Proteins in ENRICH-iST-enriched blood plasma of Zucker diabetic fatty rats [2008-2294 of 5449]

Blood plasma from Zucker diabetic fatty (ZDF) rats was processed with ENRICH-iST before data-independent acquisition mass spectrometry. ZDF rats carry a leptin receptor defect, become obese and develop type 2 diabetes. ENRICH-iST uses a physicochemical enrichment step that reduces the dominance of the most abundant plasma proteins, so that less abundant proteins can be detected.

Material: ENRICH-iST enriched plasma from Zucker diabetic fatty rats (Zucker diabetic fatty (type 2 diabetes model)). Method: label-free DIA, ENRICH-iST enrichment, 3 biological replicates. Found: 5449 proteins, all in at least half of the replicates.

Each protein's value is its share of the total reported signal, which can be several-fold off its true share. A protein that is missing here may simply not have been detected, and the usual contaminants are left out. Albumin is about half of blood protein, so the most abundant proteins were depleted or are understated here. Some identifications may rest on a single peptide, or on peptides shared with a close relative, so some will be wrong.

| Gene | Protein | Share (ppm) |
| --- | --- | --- |
| Mmp14 | Matrix metalloproteinase-14 | 22 |
| Tmem43 | Transmembrane protein 43 | 22 |
| Aimp2 | Aminoacyl tRNA synthase complex-interacting multifunctional protein 2 | 22 |
| Btf3l4 | Transcription factor BTF3 | 22 |
| Dhrs7 | Dehydrogenase/reductase 7 | 22 |
| Fam3c | Protein FAM3C | 22 |
| Flot1 | Flotillin-1 | 22 |
| Insl3 | Insulin-like 3 | 22 |
| RGD1565685 | RGD1565685 protein | 22 |
| Dync1li2 | Cytoplasmic dynein 1 light intermediate chain 2 | 22 |
| Fryl | FRY like transcription coactivator | 22 |
| Kif3b | Kinesin-like protein | 22 |
| Rapgef2 | Rap guanine nucleotide exchange factor 2 | 22 |
| Cdkn1b | Cyclin dependent kinase inhibitor | 22 |
| RGD1560617 | Nucleosome assembly protein 1 like 6 | 22 |
| Txnrd2 | Thioredoxin reductase 2, mitochondrial | 22 |
| Ndufs6 | NADH dehydrogenase [ubiquinone] iron-sulfur protein 6, mitochondrial | 22 |
| Samm50 | Sorting and assembly machinery component 50 homolog | 22 |
| Psmc2 | 26S proteasome regulatory subunit 7 | 22 |
| Gca | Grancalcin | 22 |
| Tnc | Tenascin C | 22 |
| Srm | Spermidine synthase | 22 |
| Ociad1 | OCIA domain-containing protein 1 | 22 |
| Ddrgk1 | DDRGK domain-containing protein 1 | 21 |
| Wfdc1 | WAP four-disulfide core domain protein 1 | 21 |
| Echs1 | Enoyl-CoA hydratase, mitochondrial | 21 |
| F2rl2 | Proteinase-activated receptor 3 | 21 |
| Vav1 | Proto-oncogene vav | 21 |
| Spon1 | Spondin-1 | 21 |
| Cth | Cystathionine gamma-lyase | 21 |
| Pmpcb | Mitochondrial-processing peptidase subunit beta | 21 |
| Col15a1 | Collagen type XV alpha 1 chain | 21 |
| Atp6v1f | V-type proton ATPase subunit F | 21 |
| Ccdc25 | Coiled-coil domain-containing protein 25 | 21 |
| Dbt | Dihydrolipoamide acetyltransferase component of pyruvate dehydrogenase complex | 21 |
| Ankmy2 | Ankyrin repeat and MYND domain containing 2 | 21 |
| Naa50 | N(alpha)-acetyltransferase 50, NatE catalytic subunit | 21 |
| Sv2a | Synaptic vesicle glycoprotein 2A | 21 |
| Pacsin2 | Protein kinase C and casein kinase substrate in neurons 2 protein | 21 |
| Psmc1 | 26S proteasome regulatory subunit 4 | 21 |
| Srgap3 | SLIT-ROBO Rho GTPase activating protein 3 | 21 |
| Cant1 | Soluble calcium-activated nucleotidase 1 | 21 |
| Prpsap1 | Phosphoribosyl pyrophosphate synthase-associated protein 1 | 21 |
| Grb10 | Growth factor receptor-bound protein 10 | 21 |
| Cmtm6 | CKLF-like MARVEL transmembrane domain containing 6 | 21 |
| Ppip5k2 | Inositol hexakisphosphate and diphosphoinositol-pentakisphosphate kinase | 21 |
| Clec2d11 | C-type lectin domain family 2 member D11 | 21 |
| Clasp2 | CLIP-associating protein 2 | 21 |
| Cntn1 | Contactin-1 | 21 |
| Kcnk6 | Potassium channel subfamily K member 6 | 21 |
| Golga7 | Golgin subfamily A member 7 | 21 |
| Lrch3 | Leucine rich repeats and calponin homology domain containing 3 | 21 |
| Susd1 | Sushi domain containing 1 | 21 |
| Pign | GPI ethanolamine phosphate transferase 1 | 21 |
| Frrs1 | Ferric-chelate reductase 1 | 21 |
| Mospd1 | Motile sperm domain-containing protein 1 | 21 |
| Map2k6 | Mitogen-activated protein kinase kinase 6 | 21 |
| Ihh | Hedgehog protein | 21 |
| Igbp1 | Immunoglobulin-binding protein 1 | 21 |
| Ppt1 | Palmitoyl-protein thioesterase 1 | 21 |
| Lypla1 | Acyl-protein thioesterase 1 | 21 |
| Kif3a | Kinesin-like protein | 21 |
| Lmo7 | LIM domain 7 | 21 |
| Slc27a4 | Solute carrier family 27 member 4 | 21 |
| Dtd2 | D-aminoacyl-tRNA deacylase | 21 |
| Crlf3 | Cytokine receptor-like factor 3 | 21 |
| Aldh16a1 | Aldehyde dehydrogenase family 16 member A1 | 21 |
| Lyrm7 | Complex III assembly factor LYRM7 | 21 |
| Manea | Glycoprotein endo-alpha-1,2-mannosidase | 21 |
| Psma4 | Proteasome subunit alpha type-4 | 21 |
| Dock7 | Dedicator of cytokinesis 7 | 21 |
| Daglb | Diacylglycerol lipase-beta | 21 |
| Ubr4 | E3 ubiquitin-protein ligase UBR4 | 21 |
| Ikbip | Inhibitor of nuclear factor kappa-B kinase-interacting protein | 21 |
| Rab4b | Ras-related protein Rab-4B | 20 |
| Ppp2r5c | Serine/threonine-protein phosphatase 2A 56 kDa regulatory subunit | 20 |
| Degs1 | Sphingolipid delta(4)-desaturase DES1 | 20 |
| Ergic3 | Endoplasmic reticulum-Golgi intermediate compartment protein | 20 |
| Psmb1 | Proteasome subunit beta type-1 | 20 |
| Zdhhc20 | Palmitoyltransferase | 20 |
| Antxr2 | Anthrax toxin receptor | 20 |
| Psma5 | Proteasome subunit alpha type-5 | 20 |
| Fbxo30 | F-box only protein 30 | 20 |
| Psmd14 | Proteasome 26S subunit, non-ATPase 14 | 20 |
| Haus7 | HAUS augmin-like complex, subunit 7 | 20 |
| Stx16 | Syntaxin 16 | 20 |
| Plbd1 | Phospholipase B-like 1 | 20 |
| Rab3gap2 | Rab3 GTPase-activating protein non-catalytic subunit | 20 |
| Yipf3 | Protein YIPF3 | 20 |
| Bcap29 | B-cell receptor-associated protein | 20 |
| Mpl | MPL proto-oncogene, thrombopoietin receptor | 20 |
| Mccc2 | Methylcrotonoyl-CoA carboxylase beta chain, mitochondrial | 20 |
| Psmc6 | Proteasome 26S subunit, ATPase 6 | 20 |
| Psmb7 | Proteasome subunit beta type-7 | 20 |
| Htatip2 | Protein HTATIP2 | 20 |
| Mettl7a | Methyltransferase like 7A | 20 |
| Prelp | Prolargin | 20 |
| Gmfb | Glia maturation factor beta | 20 |
| AABR07034730.3 | Ig-like domain-containing protein | 20 |
| Poglut1 | Protein O-glucosyltransferase 1 | 20 |
| AABR07004876.1 | Ubiquitin-like protein FUBI-like | 20 |
| ENSRNOG00000069828 | Ig-like domain-containing protein | 20 |
| Csde1 | Cold shock domain-containing protein E1 | 20 |
| Gla | Alpha-galactosidase | 20 |
| Isg20 | Interferon stimulated exonuclease 20 | 20 |
| Metrnl | Meteorin-like protein | 20 |
| Gcdh | Glutaryl-CoA dehydrogenase | 20 |
| Plxnb2 | Plexin B2 | 20 |
| Acp2 | Lysosomal acid phosphatase | 20 |
| Card19 | Caspase recruitment domain family, member 19 | 20 |
| Dhx29 | ATP-dependent RNA helicase DHX29 | 20 |
| G4 | Uncharacterized protein C6orf47 homolog | 20 |
| Tollip | Toll-interacting protein | 20 |
| Ube2f | NEDD8-conjugating enzyme UBE2F | 20 |
| Ppp2r2a | Serine/threonine-protein phosphatase 2A 55 kDa regulatory subunit B alpha isoform | 20 |
| Timm50 | Mitochondrial import inner membrane translocase subunit TIM50 | 20 |
| Snx27 | Sorting nexin-27 | 20 |
| Stbd1 | Starch-binding domain-containing protein 1 | 20 |
| Afg3l2 | AFG3 like matrix AAA peptidase subunit 2 | 20 |
| Ccdc43 | Coiled-coil domain-containing protein 43 | 20 |
| Cyp20a1 | Cytochrome P450 20A1 | 20 |
| Chordc1 | Cysteine and histidine-rich domain-containing protein 1 | 20 |
| Them6 | Protein THEM6 | 20 |
| Tbc1d22a | TBC1 domain family, member 22a | 20 |
| Psmb10 | Proteasome subunit beta type-10 | 20 |
| Kpnb1 | Importin subunit beta-1 | 20 |
| Vac14 | Protein VAC14 homolog | 20 |
| Madd | MAP kinase-activating death domain protein | 20 |
| Wwtr1 | WW domain containing transcription regulator 1 | 20 |
| Dnajc2 | DnaJ homolog subfamily C member 2 | 19 |
| Pycr2 | Pyrroline-5-carboxylate reductase 2 | 19 |
| Lipa | Lysosomal acid lipase/cholesteryl ester hydrolase | 19 |
| Zzef1 | Zinc finger ZZ-type and EF-hand domain containing 1 | 19 |
| Tg | Thyroglobulin | 19 |
| Psmd1 | 26S proteasome non-ATPase regulatory subunit 1 | 19 |
| Gak | Cyclin-G-associated kinase | 19 |
| Pdpk1 | 3-phosphoinositide-dependent protein kinase 1 | 19 |
| Dynlt1 | Dynein light chain Tctex-type 1 | 19 |
| Stat1 | Signal transducer and activator of transcription | 19 |
| Eif2ak2 | Interferon-induced, double-stranded RNA-activated protein kinase | 19 |
| Ddx19b | RNA helicase | 19 |
| ENSRNOG00000071189 | Uncharacterized protein | 19 |
| Csgalnact1 | Hexosyltransferase | 19 |
| Dnajb1 | DnaJ heat shock protein family (Hsp40) member B1 | 19 |
| Apaf1 | Apoptotic protease-activating factor 1 | 19 |
| Tbc1d9b | TBC1 domain family member 9B | 19 |
| Ttgn1 | Trans-Golgi network integral membrane protein TGN38 | 19 |
| Arl3 | ADP-ribosylation factor-like protein 3 | 19 |
| Hspa14 | Heat shock 70 kDa protein 14 | 19 |
| Wdr13 | Uncharacterized protein | 19 |
| Camk2g | Calcium/calmodulin-dependent protein kinase type II subunit gamma | 19 |
| Lypla2 | Acyl-protein thioesterase 2 | 19 |
| Arfgap3 | ADP-ribosylation factor GTPase-activating protein 3 | 19 |
| Vps35 | Vacuolar protein sorting-associated protein 35 | 19 |
| Psmd3 | Proteasome 26S subunit, non-ATPase 3 | 19 |
| LOC100363522 | Ig-like domain-containing protein | 19 |
| Nemf | Nuclear export mediator factor | 19 |
| Ube2k | E2 ubiquitin-conjugating enzyme | 19 |
| Chmp1b2 | Similar to RIKEN cDNA 2610002M06 | 19 |
| Tor1aip2 | Torsin-1A-interacting protein 2 | 19 |
| Srrm4 | Serine/arginine repetitive matrix 4 | 19 |
| Ncam1 | Neural cell adhesion molecule 1 | 19 |
| Tex264 | Testis expressed 264 | 19 |
| Apod | Apolipoprotein D | 19 |
| Dhx9 | RNA helicase | 19 |
| Ndufa8 | NADH dehydrogenase [ubiquinone] 1 alpha subcomplex subunit 8 | 19 |
| Atox1 | Copper transport protein ATOX1 | 19 |
| Eci2 | Enoyl-CoA delta isomerase 2 | 19 |
| Trappc12 | Trafficking protein particle complex subunit 12 | 19 |
| Klc2 | Kinesin light chain | 19 |
| Cops8 | COP9 signalosome complex subunit 8 | 19 |
| Rskr | Similar to CG14967-PA | 19 |
| Asl | Argininosuccinate lyase | 19 |
| Ddt | D-dopachrome decarboxylase | 19 |
| Cyrib | CYFIP related Rac1 interactor B | 19 |
| Sf3b2 | Splicing factor 3b, subunit 2 | 19 |
| Sbds | Ribosome maturation protein SBDS | 19 |
| Ctsf | Cathepsin F | 19 |
| Copb1 | Coatomer subunit beta | 19 |
| Sec13 | Protein SEC13 homolog | 19 |
| Ascc3 | Activating signal cointegrator 1 complex subunit 3 | 19 |
| ENSRNOG00000065406 | Ig-like domain-containing protein | 19 |
| Blvrb | Biliverdin reductase B | 19 |
| Tmem214 | Transmembrane protein 214 | 19 |
| Gucy1b1 | Guanylate cyclase soluble subunit beta-1 | 19 |
| Ndufs7 | NADH dehydrogenase [ubiquinone] iron-sulfur protein 7, mitochondrial | 19 |
| Tmem117 | Transmembrane protein 117 | 19 |
| Acp6 | Acid phosphatase 6, lysophosphatidic | 18 |
| Atp2b4 | Plasma membrane calcium-transporting ATPase 4 | 18 |
| Trappc5 | Trafficking protein particle complex subunit 5 | 18 |
| Prkaa1 | 5'-AMP-activated protein kinase catalytic subunit alpha-1 | 18 |
| Necap1 | Adaptin ear-binding coat-associated protein 1 | 18 |
| Cxcl12 | Stromal cell-derived factor 1 | 18 |
| Clstn3 | Calsyntenin-3 | 18 |
| Hsd17b12 | Very-long-chain 3-oxoacyl-CoA reductase | 18 |
| Sla | Src-like-adapter | 18 |
| Il16 | Pro-interleukin-16 | 18 |
| Soga3 | SOGA family member 3 | 18 |
| Glg1 | Golgi apparatus protein 1 | 18 |
| Pikfyve | 1-phosphatidylinositol-3-phosphate 5-kinase | 18 |
| Setd3 | Actin-histidine N-methyltransferase | 18 |
| Hgs | Hepatocyte growth factor-regulated tyrosine kinase substrate | 18 |
| ENSRNOG00000069405 | Ig-like domain-containing protein | 18 |
| Usp9x | ubiquitinyl hydrolase 1 | 18 |
| Agk | Acylglycerol kinase, mitochondrial | 18 |
| Hmox2 | Heme oxygenase 2 | 18 |
| Rpl35 | Large ribosomal subunit protein uL29 | 18 |
| Sema4d | Semaphorin 4D | 18 |
| Tkfc | Triokinase/FMN cyclase | 18 |
| Hycc1 | Family with sequence similarity 126, member A | 18 |
| Syt5 | Synaptotagmin-5 | 18 |
| Adcy9 | Adenylate cyclase 9 | 18 |
| Dnajc5 | DnaJ homolog subfamily C member 5 | 18 |
| Chi3l1 | Chitinase-3-like protein 1 | 18 |
| Ro60 | Ro60, Y RNA binding protein | 18 |
| Rp2 | Protein XRP2 | 18 |
| Tmem41a | Transmembrane protein 41a | 18 |
| Plcb4 | 1-phosphatidylinositol 4,5-bisphosphate phosphodiesterase beta-4 | 18 |
| Ubxn4 | UBX domain-containing protein 4 | 18 |
| Erap1 | Endoplasmic reticulum aminopeptidase 1 | 18 |
| Asah1 | Acid ceramidase | 18 |
| Cul3 | Cullin-3 | 18 |
| Itsn1 | Intersectin-1 | 18 |
| Blmh | Bleomycin hydrolase | 18 |
| Khsrp | Far upstream element-binding protein 2 | 18 |
| Vps25 | Vacuolar protein-sorting-associated protein 25 | 18 |
| Hibch | 3-hydroxyisobutyryl-CoA hydrolase, mitochondrial | 18 |
| Sdf4 | 45 kDa calcium-binding protein | 18 |
| Bax | Apoptosis regulator BAX | 18 |
| Srpk2 | SRSF protein kinase 2 | 18 |
| Psma1 | Proteasome subunit alpha type-1 | 18 |
| Atp5mc1/Atp5mc2/Atp5mc3 | ATP synthase F(0) complex subunit C1, mitochondrial | 18 |
| Rps13 | Small ribosomal subunit protein uS15 | 18 |
| Vps33b | Vacuolar protein sorting-associated protein 33B | 18 |
| Tfam | Transcription factor A, mitochondrial | 18 |
| Nagpa | N-acetylglucosamine-1-phosphodiester alpha-N-acetylglucosaminidase | 18 |
| Tmem40 | Transmembrane protein 40 | 18 |
| Myadm | Myeloid-associated differentiation marker | 18 |
| Crim1 | Cysteine rich transmembrane BMP regulator 1 | 18 |
| App | Amyloid-beta precursor protein | 18 |
| Inpp5b | phosphoinositide 5-phosphatase | 18 |
| Mcpt1 | Mast cell protease 1 | 18 |
| Reep3 | Receptor expression-enhancing protein | 18 |
| Comp | Cartilage oligomeric matrix protein | 18 |
| Lipc | Hepatic triacylglycerol lipase | 18 |
| LOC500180 | Ig-like domain-containing protein | 18 |
| Fnbp1 | Formin-binding protein 1 | 18 |
| Cmc2 | COX assembly mitochondrial protein | 17 |
| Igkvl-ps2 | Ig-like domain-containing protein | 17 |
| Cck | Cholecystokinin | 17 |
| Gfm1 | Elongation factor G, mitochondrial | 17 |
| Rnf167 | E3 ubiquitin-protein ligase RNF167 | 17 |
| Bcr | Breakpoint cluster region protein | 17 |
| Psmd7 | Proteasome 26S subunit, non-ATPase 7 | 17 |
| Mboat7 | Membrane bound O-acyltransferase domain containing 7-like 1 | 17 |
| Czib | CXXC motif containing zinc binding protein | 17 |
| Atxn10 | Ataxin-10 | 17 |
| Rps5 | Small ribosomal subunit protein uS7 | 17 |
| Stoml2 | Stomatin-like protein 2, mitochondrial | 17 |
| Cd63 | CD63 antigen | 17 |
| Tars1 | Threonine--tRNA ligase 1, cytoplasmic | 17 |
| Pard3b | Par-3 family cell polarity regulator beta | 17 |
| Rin3 | Ras and Rab interactor 3 | 17 |
| Usp15 | Ubiquitin carboxyl-terminal hydrolase 15 | 17 |
| Cd200r1 | Cell surface glycoprotein CD200 receptor 1 | 17 |
| Trim56 | RING-type E3 ubiquitin transferase | 17 |
| Tie1 | receptor protein-tyrosine kinase | 17 |
| Ppa2 | inorganic diphosphatase | 17 |
| Surf1 | Surfeit locus protein 1 | 17 |
| Otud6b | ubiquitinyl hydrolase 1 | 17 |
| Uchl5 | Ubiquitin carboxyl-terminal hydrolase | 17 |
| Stat5a | Signal transducer and activator of transcription 5A | 17 |
| Trpc7 | Transient receptor potential cation channel, subfamily C, member 7 | 17 |
| Tubg1 | Tubulin gamma-1 chain | 17 |
| Ythdf3 | YTH domain-containing family protein | 17 |
| Cst4 | Cystatin-S | 17 |
| Tex2 | Testis expressed 2 | 17 |
| Trim5 | Tripartite motif-containing 5 | 17 |
| Cd14 | Monocyte differentiation antigen CD14 | 17 |
| Pecam1 | Platelet endothelial cell adhesion molecule | 17 |
| Zfand2b | AN1-type zinc finger protein 2B | 17 |
| Klhdc4 | Kelch domain containing 4 | 17 |
| P2ry1 | P2Y purinoceptor 1 | 17 |
| Tmbim6 | Bax inhibitor 1 | 17 |
| Cyth1 | Cytohesin-1 | 17 |
| Abhd6 | Monoacylglycerol lipase ABHD6 | 17 |
| Cope | Coatomer subunit epsilon | 17 |